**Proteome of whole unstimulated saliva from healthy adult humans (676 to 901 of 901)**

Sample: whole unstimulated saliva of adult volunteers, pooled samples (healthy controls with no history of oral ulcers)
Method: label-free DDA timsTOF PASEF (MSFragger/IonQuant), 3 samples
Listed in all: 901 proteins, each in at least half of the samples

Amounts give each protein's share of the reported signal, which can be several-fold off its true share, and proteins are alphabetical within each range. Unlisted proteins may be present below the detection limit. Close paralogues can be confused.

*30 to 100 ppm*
ADGRG1, Adhesion G-protein coupled receptor G1
ADGRG6, Adhesion G-protein coupled receptor G6
ADH5, Alcohol dehydrogenase class-3
ALAD, Delta-aminolevulinic acid dehydratase
ALDH2, Aldehyde dehydrogenase, mitochondrial
ALDH7A1, Alpha-aminoadipic semialdehyde dehydrogenase
ANGPTL1, Angiopoietin-related protein 1
ANP32A, Acidic leucine-rich nuclear phosphoprotein 32 family member A
ANXA4, Annexin A4
APEX1, DNA repair nuclease/redox regulator APEX1
APOB, Apolipoprotein B-100
APOE, Apolipoprotein E
APP, Amyloid-beta precursor protein
ATIC, Bifunctional purine biosynthesis protein ATIC
ATOX1, Copper transport protein ATOX1
ATP5F1A, ATP synthase F(1) complex subunit alpha, mitochondrial
ATP6AP1, V-type proton ATPase subunit S1
BLMH, Bleomycin hydrolase
BPGM, Bisphosphoglycerate mutase
C1S, Complement C1s subcomponent
C5, Complement C5
C6, Complement component C6
CA1, Carbonic anhydrase 1
CA2, Carbonic anhydrase 2
CANT1, Soluble calcium-activated nucleotidase 1
CCT6A, T-complex protein 1 subunit zeta
CCT8, T-complex protein 1 subunit theta
CD177, CD177 antigen
CLEC3B, Tetranectin
CLIC3, Chloride intracellular channel protein 3
CPNE3, Copine-3
CRIP1, Cysteine-rich protein 1
CTSH, Pro-cathepsin H
DAG1, Dystroglycan 1
DBNL, Drebrin-like protein
DDAH2, Putative hydrolase DDAH2
DECR1, 2,4-dienoyl-CoA reductase [(3E)-enoyl-CoA-producing], mitochondrial
DYNLL1, Dynein light chain 1, cytoplasmic
EEF1B2, Elongation factor 1-beta
EHD1, EH domain-containing protein 1
EIF4A1, Eukaryotic initiation factor 4A-I
F12, Coagulation factor XII
FH, Fumarate hydratase, mitochondrial
FUCA1, Tissue alpha-L-fucosidase
GAA, Lysosomal alpha-glucosidase
GALNT5, Polypeptide N-acetylgalactosaminyltransferase 5
GALNT6, Polypeptide N-acetylgalactosaminyltransferase 6
GALNT7, N-acetylgalactosaminyltransferase 7
GBE1, 1,4-alpha-glucan-branching enzyme
GCA, Grancalcin
GCNT3, Beta-1,3-galactosyl-O-glycosyl-glycoprotein beta-1,6-N-acetylglucosaminyltransferase 3
GLA, Alpha-galactosidase A
GNPTG, N-acetylglucosamine-1-phosphotransferase subunit gamma
H3-3A, Histone H3.3
H3C1, Histone H3.1
HLA-B, HLA class I histocompatibility antigen, B alpha chain
HMGN2, Non-histone chromosomal protein HMG-17
HNRNPA1, Heterogeneous nuclear ribonucleoprotein A1
HNRNPA2B1, Heterogeneous nuclear ribonucleoproteins A2/B1
HNRNPK, Heterogeneous nuclear ribonucleoprotein K
HPRT1, Hypoxanthine-guanine phosphoribosyltransferase
HSPA13, Heat shock 70 kDa protein 13
HSPA9, Stress-70 protein, mitochondrial
IGFL1, Insulin growth factor-like family member 1
IGHV2-70, Immunoglobulin heavy variable 2-70
IGHV3-16, Probable non-functional immunoglobulin heavy variable 3-16
IGLV4-60, Immunoglobulin lambda variable 4-60
IGLV5-37, Immunoglobulin lambda variable 5-37
IGLV7-43, Immunoglobulin lambda variable 7-43
IGLV9-49, Immunoglobulin lambda variable 9-49
ITGAM, Integrin alpha-M
ITLN1, Intelectin-1
KLKB1, Plasma kallikrein
KPNB1, Importin subunit beta-1
KRT17, Keratin, type I cytoskeletal 17
KRT76, Keratin, type II cytoskeletal 2 oral
KRT78, Keratin, type II cytoskeletal 78
LGMN, Legumain
LHPP, Phospholysine phosphohistidine inorganic pyrophosphate phosphatase
LMNA, Prelamin-A/C
LSP1, Lymphocyte-specific protein 1
LSR, Lipolysis-stimulated lipoprotein receptor
LY6G6C, Lymphocyte antigen 6 complex locus protein G6c
MACROH2A1, Core histone macro-H2A.1
MAN2B1, Lysosomal alpha-mannosidase
MANBA, Beta-mannosidase
MAPRE1, Microtubule-associated protein RP/EB family member 1
MPST, 3-mercaptopyruvate sulfurtransferase
MTAP, S-methyl-5'-thioadenosine phosphorylase
NAGA, Alpha-N-acetylgalactosaminidase
NAGK, N-acetyl-D-glucosamine kinase
NCF1B, Putative neutrophil cytosol factor 1B
NCF2, Neutrophil cytosol factor 2
NCF4, Neutrophil cytosol factor 4
NDRG2, Protein NDRG2
NSFL1C, NSFL1 cofactor p47
OS9, Protein OS-9
PADI4, Protein-arginine deiminase type-4
PAFAH1B2, Platelet-activating factor acetylhydrolase IB subunit alpha2
PDIA4, Protein disulfide-isomerase A4
PEBP4, Phosphatidylethanolamine-binding protein 4
PEPD, Xaa-Pro dipeptidase
PLBD1, Phospholipase B-like 1
PLXNB2, Plexin-B2
PON1, Serum paraoxonase/arylesterase 1
PPP1R7, Protein phosphatase 1 regulatory subunit 7
PPP2R1A, Serine/threonine-protein phosphatase 2A 65 kDa regulatory subunit A alpha isoform
PPT1, Palmitoyl-protein thioesterase 1
PRCP, Lysosomal Pro-X carboxypeptidase
PRELP, Prolargin
PSMA2, Proteasome subunit alpha type-2
PSMA7, Proteasome subunit alpha type-7
PSMB3, Proteasome subunit beta type-3
PSMB4, Proteasome subunit beta type-4
PSMB6, Proteasome subunit beta type-6
PSMB7, Proteasome subunit beta type-7
PSMB8, Proteasome subunit beta type-8
PTPRS, Receptor-type tyrosine-protein phosphatase S
PTX3, Pentraxin-related protein PTX3
PYGB, Glycogen phosphorylase, brain form
PZP, Pregnancy zone protein
QDPR, Dihydropteridine reductase
RAB10, Ras-related protein Rab-10
RAB14, Ras-related protein Rab-14
RAB1A, Ras-related protein Rab-1A
RAB2A, Ras-related protein Rab-2A
RAB5C, Ras-related protein Rab-5C
RAC1, Ras-related C3 botulinum toxin substrate 1
RACK1, Small ribosomal subunit protein RACK1
REXO2, Oligoribonuclease, mitochondrial
RHOG, Rho-related GTP-binding protein RhoG
RNASE2, Non-secretory ribonuclease
RPS21, Small ribosomal subunit protein eS21
SCGB2A1, Mammaglobin-B
SCIN, Scinderin
SERPINA7, Thyroxine-binding globulin
SERPIND1, Heparin cofactor 2
SERPINF2, Alpha-2-antiplasmin
SERPINI1, Neuroserpin
SFRP1, Secreted frizzled-related protein 1
SH3BGRL2, SH3 domain-binding glutamic acid-rich-like protein 2
SIRPA, Tyrosine-protein phosphatase non-receptor type substrate 1
SKP1, S-phase kinase-associated protein 1
STIP1, Stress-induced-phosphoprotein 1
STOM, Stomatin
TARS1, Threonine--tRNA ligase 1, cytoplasmic
TST, Thiosulfate sulfurtransferase
TUBB4B, Tubulin beta-4B chain
TWF2, Twinfilin-2
UBE2N, Ubiquitin-conjugating enzyme E2 N
UGDH, UDP-glucose 6-dehydrogenase
VWA1, von Willebrand factor A domain-containing protein 1
YWHAQ, 14-3-3 protein theta

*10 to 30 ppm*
ACO2, Aconitate hydratase, mitochondrial
AGR2, Anterior gradient protein 2 homolog
AP1B1, AP-1 complex subunit beta-1
APCS, Serum amyloid P-component
APOC3, Apolipoprotein C-III
ATP6V1B2, V-type proton ATPase subunit B, brain isoform
C2, Complement C2
C4A, Complement C4-A
C7, Complement component C7
CANX, Calnexin
CAPN2, Calpain-2 catalytic subunit
CCT3, T-complex protein 1 subunit gamma
CCT4, T-complex protein 1 subunit delta
CCT5, T-complex protein 1 subunit epsilon
CCT7, T-complex protein 1 subunit eta
CD109, CD109 antigen
CFHR1, Complement factor H-related protein 1
CHI3L1, Chitinase-3-like protein 1
COL14A1, Collagen alpha-1(XIV) chain
CPA4, Carboxypeptidase A4
DCD, Dermcidin
DLD, Dihydrolipoyl dehydrogenase, mitochondrial
ECH1, Delta(3,5)-Delta(2,4)-dienoyl-CoA isomerase, mitochondrial
EIF4E, Eukaryotic translation initiation factor 4E
ELOC, Elongin-C
ENDOD1, Endonuclease domain-containing 1 protein
ETFA, Electron transfer flavoprotein subunit alpha, mitochondrial
EVPL, Envoplakin
FAH, Fumarylacetoacetase
FAHD1, Oxaloacetate tautomerase FAHD1, mitochondrial
GCHFR, GTP cyclohydrolase 1 feedback regulatory protein
GNAS, Guanine nucleotide-binding protein G(s) subunit alpha isoforms short
GNB2, Guanine nucleotide-binding protein G(I)/G(S)/G(T) subunit beta-2
HADH, Hydroxyacyl-coenzyme A dehydrogenase, mitochondrial
HAGH, Hydroxyacylglutathione hydrolase, mitochondrial
HNRNPC, Heterogeneous nuclear ribonucleoproteins C1/C2
IGF2R, Cation-independent mannose-6-phosphate receptor
IGLC3, Immunoglobulin lambda constant 3
LAP3, Cytosol aminopeptidase
LGALS1, Galectin-1
MAPK1, Mitogen-activated protein kinase 1
NUTF2, Nuclear transport factor 2
OLR1, Oxidized low-density lipoprotein receptor 1
OPRPN, Opiorphin prepropeptide
PKP1, Plakophilin-1
PPIC, Peptidyl-prolyl cis-trans isomerase C
PPP1CB, Serine/threonine-protein phosphatase PP1-beta catalytic subunit
PREP, Prolyl endopeptidase
PRKAR1A, cAMP-dependent protein kinase type I-alpha regulatory subunit
PSMB2, Proteasome subunit beta type-2
RAB21, Ras-related protein Rab-21
RAB5B, Ras-related protein Rab-5B
RAB6A, Ras-related protein Rab-6A
RCN1, Reticulocalbin-1
RNASE1, Ribonuclease pancreatic
RPE, Ribulose-phosphate 3-epimerase
RPIA, Ribose-5-phosphate isomerase
S100A16, Protein S100-A16
SELENOP, Selenoprotein P
SERPINA6, Corticosteroid-binding globulin
SIL1, Nucleotide exchange factor SIL1
SLC3A2, Amino acid transporter heavy chain SLC3A2
SSBP1, Single-stranded DNA-binding protein, mitochondrial
STXBP2, Syntaxin-binding protein 2
TCP1, T-complex protein 1 subunit alpha
TMED10, Transmembrane emp24 domain-containing protein 10
TMEM132A, Transmembrane protein 132A
TNFRSF19, Tumor necrosis factor receptor superfamily member 19
TPD52L2, Tumor protein D54
TSNAX, Translin-associated protein X
TXNRD1, Thioredoxin reductase 1, cytoplasmic
UBE2I, SUMO-conjugating enzyme UBC9
UBE2L3, Ubiquitin-conjugating enzyme E2 L3